Octanol

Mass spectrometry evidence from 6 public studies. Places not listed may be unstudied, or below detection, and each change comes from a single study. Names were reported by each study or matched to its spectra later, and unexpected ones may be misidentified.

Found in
  cultured cells (Escherichia coli): 2 studies
  kidney (Mus musculus): 2 studies
  liver (Mus musculus): 1 study
  lung (Mus musculus): 1 study
  heart (Mus musculus): 1 study
  blood plasma (Mus musculus): 1 study
  cultured cells (Salmonella enterica): 1 study